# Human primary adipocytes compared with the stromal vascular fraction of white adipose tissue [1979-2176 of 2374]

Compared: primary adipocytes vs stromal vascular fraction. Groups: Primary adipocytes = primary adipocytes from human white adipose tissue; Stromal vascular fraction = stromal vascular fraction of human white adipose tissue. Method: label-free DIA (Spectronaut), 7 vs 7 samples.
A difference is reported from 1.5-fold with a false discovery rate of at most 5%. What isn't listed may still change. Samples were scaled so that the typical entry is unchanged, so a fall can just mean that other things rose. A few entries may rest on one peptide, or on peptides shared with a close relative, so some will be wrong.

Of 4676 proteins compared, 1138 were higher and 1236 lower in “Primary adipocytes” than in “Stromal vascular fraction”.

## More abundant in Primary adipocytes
- VPS37A – Vacuolar protein sorting-associated protein 37A [Q8NEZ2]	1.6-fold
- RAB1B – Ras-related protein Rab-1B [Q9H0U4]	1.6-fold
- RPL19 – Large ribosomal subunit protein eL19 [P84098]	1.6-fold
- NDUFB2 – NADH dehydrogenase [ubiquinone] 1 beta subcomplex subunit 2, mitochondrial [O95178]	1.6-fold
- OPTN – Optineurin [Q96CV9]	1.6-fold
- RPL36 – Large ribosomal subunit protein eL36 [Q9Y3U8]	1.6-fold
- HMOX2 – Heme oxygenase 2 [P30519]	1.6-fold
- DLD – Dihydrolipoyl dehydrogenase, mitochondrial [P09622]	1.6-fold
- RAP1B – Ras-related protein Rap-1b [P61224]	1.6-fold
- AHNAK – Neuroblast differentiation-associated protein AHNAK [Q09666]	1.6-fold
- MPDU1 – Mannose-P-dolichol utilization defect 1 protein [O75352]	1.6-fold
- MRPS35 – Small ribosomal subunit protein mS35 [P82673]	1.6-fold
- AUH – Methylglutaconyl-CoA hydratase, mitochondrial [Q13825]	1.6-fold
- ATP5F1A – ATP synthase F(1) complex subunit alpha, mitochondrial [P25705]	1.6-fold
- ACSL4 – Long-chain-fatty-acid--CoA ligase 4 [O60488]	1.6-fold
- SCAMP3 – Secretory carrier-associated membrane protein 3 [O14828]	1.6-fold
- ACO2 – Aconitate hydratase, mitochondrial [Q99798]	1.6-fold
- PRKAA1 – 5'-AMP-activated protein kinase catalytic subunit alpha-1 [Q13131]	1.6-fold
- GCDH – Glutaryl-CoA dehydrogenase, mitochondrial [Q92947]	1.6-fold
- CAB39L – Calcium-binding protein 39-like [Q9H9S4]	1.6-fold
- PITRM1 – Presequence protease, mitochondrial [Q5JRX3]	1.6-fold
- MAVS – Mitochondrial antiviral-signaling protein [Q7Z434]	1.6-fold
- PDCD5 – Programmed cell death protein 5 [O14737]	1.6-fold
- TKFC – Triokinase/FMN cyclase [Q3LXA3]	1.6-fold
- RAD23A – UV excision repair protein RAD23 homolog A [P54725]	1.6-fold
- UBQLN1 – Ubiquilin-1 [Q9UMX0]	1.6-fold
- NDUFAF4 – NADH dehydrogenase [ubiquinone] 1 alpha subcomplex assembly factor 4 [Q9P032]	1.6-fold
- BCKDHA – 2-oxoisovalerate dehydrogenase subunit alpha, mitochondrial [P12694]	1.6-fold
- STK3 – Serine/threonine-protein kinase 3 [Q13188]	1.6-fold
- COMMD10 – COMM domain-containing protein 10 [Q9Y6G5]	1.6-fold
- PTPRF – Receptor-type tyrosine-protein phosphatase F [P10586]	1.6-fold
- PRDX5 – Peroxiredoxin-5, mitochondrial [P30044]	1.6-fold
- MRPS22 – Small ribosomal subunit protein mS22 [P82650]	1.6-fold
- INSR – Insulin receptor [P06213]	1.6-fold
- MAP2K4 – Dual specificity mitogen-activated protein kinase kinase 4 [P45985]	1.6-fold
- TXNDC17 – Thioredoxin domain-containing protein 17 [Q9BRA2]	1.6-fold
- PEX5 – Peroxisomal targeting signal 1 receptor [P50542]	1.6-fold
- PLXNA2 – Plexin-A2 [O75051]	1.6-fold
- SLC35A4 – SLC35A4 upstream open reading frame protein [L0R6Q1]	1.6-fold
- PON2 – Serum paraoxonase/arylesterase 2 [Q15165]	1.6-fold
- UBE2M – NEDD8-conjugating enzyme Ubc12 [P61081]	1.6-fold
- PLEKHO2 – Pleckstrin homology domain-containing family O member 2 [Q8TD55]	1.6-fold
- TMX2 – Thioredoxin-related transmembrane protein 2 [Q9Y320]	1.6-fold
- STAM2 – Signal transducing adapter molecule 2 [O75886]	1.6-fold
- LNPK – Endoplasmic reticulum junction formation protein lunapark [Q9C0E8]	1.6-fold
- SLC25A3 – Solute carrier family 25 member 3 [Q00325]	1.6-fold
- LAMTOR5 – Ragulator complex protein LAMTOR5 [O43504]	1.6-fold
- DUSP3 – Dual specificity protein phosphatase 3 [P51452]	1.6-fold
- MCCC2 – Methylcrotonoyl-CoA carboxylase beta chain, mitochondrial [Q9HCC0]	1.6-fold
- HIKESHI – Protein Hikeshi [Q53FT3]	1.6-fold
- PIN1 – Peptidyl-prolyl cis-trans isomerase NIMA-interacting 1 [Q13526]	1.6-fold
- MRGPRF – Mas-related G-protein coupled receptor member F [Q96AM1]	1.6-fold
- NUDCD2 – NudC domain-containing protein 2 [Q8WVJ2]	1.6-fold
- PTCD3 – Small ribosomal subunit protein mS39 [Q96EY7]	1.6-fold
- PNKD – Probable thioesterase PNKD [Q8N490]	1.6-fold
- MAPRE3 – Microtubule-associated protein RP/EB family member 3 [Q9UPY8]	1.6-fold
- LRPPRC – Leucine-rich PPR motif-containing protein, mitochondrial [P42704]	1.6-fold
- TMEM192 – Transmembrane protein 192 [Q8IY95]	1.6-fold
- ZW10 – Centromere/kinetochore protein zw10 homolog [O43264]	1.6-fold
- TRIM4 – E3 ubiquitin-protein ligase TRIM4 [Q9C037]	1.6-fold
- UQCRFS1 – Cytochrome b-c1 complex subunit Rieske, mitochondrial [P47985]	1.6-fold
- AAMP – Angio-associated migratory cell protein [Q13685]	1.6-fold
- SQSTM1 – Sequestosome-1 [Q13501]	1.6-fold
- CRELD1 – Protein disulfide isomerase CRELD1 [Q96HD1]	1.6-fold
- BNIP1 – Vesicle transport protein SEC20 [Q12981]	1.6-fold
- PPP2R2D – Serine/threonine-protein phosphatase 2A 55 kDa regulatory subunit B delta isoform [Q66LE6]	1.6-fold
- MBLAC2 – Acyl-coenzyme A thioesterase MBLAC2 [Q68D91]	1.6-fold
- STARD7 – StAR-related lipid transfer protein 7, mitochondrial [Q9NQZ5]	1.6-fold
- UCHL5 – Ubiquitin carboxyl-terminal hydrolase isozyme L5 [Q9Y5K5]	1.6-fold
- GNPDA2 – Glucosamine-6-phosphate deaminase 2 [Q8TDQ7]	1.6-fold
- FH – Fumarate hydratase, mitochondrial [P07954]	1.6-fold
- HSPA8 – Heat shock cognate 71 kDa protein [P11142]	1.6-fold
- SETD3 – Actin-histidine N-methyltransferase [Q86TU7]	1.5-fold
- PSMC4 – 26S proteasome regulatory subunit 6B [P43686]	1.5-fold
- DNM1L – Dynamin-1-like protein [O00429]	1.5-fold
- EMC4 – ER membrane protein complex subunit 4 [Q5J8M3]	1.5-fold
- SKIC2 – Superkiller complex protein 2 [Q15477]	1.5-fold
- POGLUT3 – Protein O-glucosyltransferase 3 [Q7Z4H8]	1.5-fold
- CHCHD3 – MICOS complex subunit MIC19 [Q9NX63]	1.5-fold
- DLST – Dihydrolipoyllysine-residue succinyltransferase component of 2-oxoglutarate dehydrogenase complex, mitochondrial [P36957]	1.5-fold
- PKM – Isoform of P14618, Pyruvate kinase [H3BR70]	1.5-fold
- ELOC – Elongin-C [Q15369]	1.5-fold
- PSMC1 – 26S proteasome regulatory subunit 4 [P62191]	1.5-fold
- RNF20 – E3 ubiquitin-protein ligase BRE1A [Q5VTR2]	1.5-fold
- NOMO2 – BOS complex subunit NOMO2 [Q5JPE7]	1.5-fold
- PTER – N-acetyltaurine hydrolase [Q96BW5]	1.5-fold
- FHIP2A – FHF complex subunit HOOK interacting protein 2A [Q5W0V3]	1.5-fold
- MTX1 – Metaxin-1 [Q13505]	1.5-fold
- NDUFA9 – NADH dehydrogenase [ubiquinone] 1 alpha subcomplex subunit 9, mitochondrial [Q16795]	1.5-fold
- COA3 – Cytochrome c oxidase assembly factor 3 homolog, mitochondrial [Q9Y2R0]	1.5-fold
- NFKBIB – NF-kappa-B inhibitor beta [Q15653]	1.5-fold
- CYRIB – CYFIP-related Rac1 interactor B [Q9NUQ9]	1.5-fold
- GOSR1 – Golgi SNAP receptor complex member 1 [O95249]	1.5-fold
- PPCDC – Phosphopantothenoylcysteine decarboxylase [Q96CD2]	1.5-fold
- TIMM21 – Mitochondrial import inner membrane translocase subunit Tim21 [Q9BVV7]	1.5-fold
- CNN3 – Calponin-3 [Q15417]	1.5-fold
- ATP5PD – ATP synthase peripheral stalk subunit d, mitochondrial [O75947]	1.5-fold
- PSMD12 – 26S proteasome non-ATPase regulatory subunit 12 [O00232]	1.5-fold
- MPST – 3-mercaptopyruvate sulfurtransferase [P25325]	1.5-fold

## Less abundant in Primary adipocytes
- RPS4X – Small ribosomal subunit protein eS4, X isoform [P62701]	1.9-fold
- VAMP5 – Vesicle-associated membrane protein 5 [O95183]	1.9-fold
- APPL1 – DCC-interacting protein 13-alpha [Q9UKG1]	1.9-fold
- RGS19 – Regulator of G-protein signaling 19 [P49795]	1.9-fold
- ERAP2 – Endoplasmic reticulum aminopeptidase 2 [Q6P179]	1.9-fold
- RBM3 – RNA-binding protein 3 [P98179]	1.9-fold
- AP2M1 – AP-2 complex subunit mu [Q96CW1]	1.9-fold
- RPL18A – Large ribosomal subunit protein eL20 [Q02543]	1.9-fold
- TUBGCP3 – Gamma-tubulin complex component 3 [Q96CW5]	1.9-fold
- ARPIN – Arpin [Q7Z6K5]	1.9-fold
- RANBP2 – E3 SUMO-protein ligase RanBP2 [P49792]	1.9-fold
- KIAA2013 – Uncharacterized protein KIAA2013 [Q8IYS2]	1.9-fold
- TSG101 – Tumor susceptibility gene 101 protein [Q99816]	1.9-fold
- PALLD – Palladin [Q8WX93]	1.9-fold
- FAM98B – Protein FAM98B [Q52LJ0]	1.9-fold
- NUP98 – Nuclear pore complex protein Nup98-Nup96 [P52948]	1.9-fold
- DDOST – Dolichyl-diphosphooligosaccharide--protein glycosyltransferase 48 kDa subunit [P39656]	1.9-fold
- WDR82 – WD repeat-containing protein 82 [Q6UXN9]	1.9-fold
- BLOC1S4 – Biogenesis of lysosome-related organelles complex 1 subunit 4 [Q9NUP1]	1.9-fold
- LMBRD1 – Lysosomal cobalamin transport escort protein LMBD1 [Q9NUN5]	1.9-fold
- CLTA – Clathrin light chain A [P09496]	1.9-fold
- SRSF4 – Serine/arginine-rich splicing factor 4 [Q08170]	1.9-fold
- MAPKAPK2 – MAP kinase-activated protein kinase 2 [P49137]	1.9-fold
- BID – BH3-interacting domain death agonist [P55957]	1.9-fold
- PIP4K2C – Phosphatidylinositol 5-phosphate 4-kinase type-2 gamma [Q8TBX8]	1.9-fold
- RNPEP – Aminopeptidase B [Q9H4A4]	1.9-fold
- NUP188 – Nucleoporin NUP188 [Q5SRE5]	1.9-fold
- PNPLA6 – Patatin-like phospholipase domain-containing protein 6 [Q8IY17]	1.9-fold
- NAXE – NAD(P)H-hydrate epimerase [Q8NCW5]	1.9-fold
- PACSIN3 – Protein kinase C and casein kinase substrate in neurons protein 3 [Q9UKS6]	1.9-fold
- HAAO – 3-hydroxyanthranilate 3,4-dioxygenase [P46952]	1.9-fold
- ARFGEF1 – Brefeldin A-inhibited guanine nucleotide-exchange protein 1 [Q9Y6D6]	1.9-fold
- TAOK3 – Serine/threonine-protein kinase TAO3 [Q9H2K8]	1.9-fold
- DNPEP – Aspartyl aminopeptidase [Q9ULA0]	1.9-fold
- NUCB1 – Nucleobindin-1 [Q02818]	1.8-fold
- DNAJC13 – DnaJ homolog subfamily C member 13 [O75165]	1.8-fold
- STT3A – Dolichyl-diphosphooligosaccharide--protein glycosyltransferase subunit STT3A [P46977]	1.8-fold
- ATP6V1H – V-type proton ATPase subunit H [Q9UI12]	1.8-fold
- SLC44A1 – Choline transporter-like protein 1 [Q8WWI5]	1.8-fold
- SHOC2 – Leucine-rich repeat protein SHOC-2 [Q9UQ13]	1.8-fold
- RPS6 – Small ribosomal subunit protein eS6 [P62753]	1.8-fold
- FER – Tyrosine-protein kinase Fer [P16591]	1.8-fold
- ILF3 – Interleukin enhancer-binding factor 3 [Q12906]	1.8-fold
- IGHA2 – Isoform of P01877, Immunoglobulin heavy constant alpha 2 [A0A0G2JMB2]	1.8-fold
- QKI – KH domain-containing RNA-binding protein QKI [Q96PU8]	1.8-fold
- ALYREF – THO complex subunit 4 [Q86V81]	1.8-fold
- CARM1 – Histone-arginine methyltransferase CARM1 [Q86X55]	1.8-fold
- MYL1/MYL3 – Myosin light chain 1/3, skeletal muscle isoform [P05976]	1.8-fold
- SRSF11 – Serine/arginine-rich splicing factor 11 [Q05519]	1.8-fold
- MGAT1 – Alpha-1,3-mannosyl-glycoprotein 2-beta-N-acetylglucosaminyltransferase [P26572]	1.8-fold
- CHAMP1 – Chromosome alignment-maintaining phosphoprotein 1 [Q96JM3]	1.8-fold
- CSTF2T – Cleavage stimulation factor subunit 2 tau variant [Q9H0L4]	1.8-fold
- PRRC2C – Protein PRRC2C [Q9Y520]	1.8-fold
- EIF2AK2 – Interferon-induced, double-stranded RNA-activated protein kinase [P19525]	1.8-fold
- SNAP23 – Synaptosomal-associated protein 23 [O00161]	1.8-fold
- SSB – Lupus La protein [P05455]	1.8-fold
- RPL28 – Large ribosomal subunit protein eL28 [P46779]	1.8-fold
- DIP2B – Disco-interacting protein 2 homolog B [Q9P265]	1.8-fold
- ZZEF1 – Zinc finger ZZ-type and EF-hand domain-containing protein 1 [O43149]	1.8-fold
- OGFR – Opioid growth factor receptor [Q9NZT2]	1.8-fold
- MANF – Mesencephalic astrocyte-derived neurotrophic factor [P55145]	1.8-fold
- RAB24 – Ras-related protein Rab-24 [Q969Q5]	1.8-fold
- SNX27 – Sorting nexin-27 [Q96L92]	1.8-fold
- YWHAQ – 14-3-3 protein theta [P27348]	1.8-fold
- AMPD2 – AMP deaminase 2 [Q01433]	1.8-fold
- SUB1 – Activated RNA polymerase II transcriptional coactivator p15 [P53999]	1.8-fold
- SYPL1 – Synaptophysin-like protein 1 [Q16563]	1.8-fold
- ATP7A – Copper-transporting ATPase 1 [Q04656]	1.8-fold
- RANBP1 – Ran-specific GTPase-activating protein [P43487]	1.8-fold
- RANBP3 – Ran-binding protein 3 [Q9H6Z4]	1.8-fold
- MYL9 – Myosin regulatory light polypeptide 9 [P24844]	1.8-fold
- SFRP1 – Secreted frizzled-related protein 1 [Q8N474]	1.8-fold
- PCOLCE2 – Procollagen C-endopeptidase enhancer 2 [Q9UKZ9]	1.8-fold
- HYCC1 – Hyccin [Q9BYI3]	1.8-fold
- NUP88 – Nuclear pore complex protein Nup88 [Q99567]	1.8-fold
- GXYLT1 – Glucoside xylosyltransferase 1 [Q4G148]	1.8-fold
- APPL2 – DCC-interacting protein 13-beta [Q8NEU8]	1.8-fold
- LRBA – Isoform of P50851, Lipopolysaccharide-responsive and beige-like anchor protein [A0A494C1L5]	1.8-fold
- HNRNPD – Heterogeneous nuclear ribonucleoprotein D0 [Q14103]	1.8-fold
- MTG1 – Mitochondrial ribosome-associated GTPase 1 [Q9BT17]	1.8-fold
- STK24 – Serine/threonine-protein kinase 24 [Q9Y6E0]	1.8-fold
- DUSP12 – Dual specificity protein phosphatase 12 [Q9UNI6]	1.8-fold
- ITPR1 – Inositol 1,4,5-trisphosphate-gated calcium channel ITPR1 [Q14643]	1.8-fold
- STRN – Striatin [O43815]	1.8-fold
- GPX7 – Glutathione peroxidase 7 [Q96SL4]	1.8-fold
- SNX6 – Sorting nexin-6 [Q9UNH7]	1.8-fold
- SLC12A9 – Solute carrier family 12 member 9 [Q9BXP2]	1.7-fold
- RUVBL1 – RuvB-like 1 [Q9Y265]	1.7-fold
- NECTIN2 – Nectin-2 [Q92692]	1.7-fold
- KIF13B – Kinesin-like protein KIF13B [Q9NQT8]	1.7-fold
- N4BP1 – NEDD4-binding protein 1 [O75113]	1.7-fold
- ABI1 – Abl interactor 1 [Q8IZP0]	1.7-fold
- SNRPA – U1 small nuclear ribonucleoprotein A [P09012]	1.7-fold
- MTM1 – Myotubularin [Q13496]	1.7-fold
- DPP7 – Dipeptidyl peptidase 2 [Q9UHL4]	1.7-fold
- OGFOD3 – 2-oxoglutarate and iron-dependent oxygenase domain-containing protein 3 [Q6PK18]	1.7-fold
- KGD4 – Alpha-ketoglutarate dehydrogenase component 4 [P82909]	1.7-fold
- RPS23 – Small ribosomal subunit protein uS12 [P62266]	1.7-fold
- ASAP1 – Arf-GAP with SH3 domain, ANK repeat and PH domain-containing protein 1 [Q9ULH1]	1.7-fold